Title: Xenopus tropicalis eif3e (Eukaryotic translation initiation factor 3 subunit E)

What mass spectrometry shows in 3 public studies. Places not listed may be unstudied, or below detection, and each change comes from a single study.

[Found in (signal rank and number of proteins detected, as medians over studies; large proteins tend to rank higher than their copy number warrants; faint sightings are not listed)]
• embryo | rank 310 of 1900 (1 study)
• toe tip with claw | rank 550 of 2100 (1 study)
• back skin | rank 740 of 2100 (1 study)
• toe tip | rank 920 of 2300 (1 study)

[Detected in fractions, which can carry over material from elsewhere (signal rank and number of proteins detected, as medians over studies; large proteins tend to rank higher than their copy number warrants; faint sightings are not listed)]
• skin, stratum corneum | rank 360 of 1200 (1 study)

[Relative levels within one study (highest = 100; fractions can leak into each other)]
• toe tip with claw 100, back skin 59, toe tip 33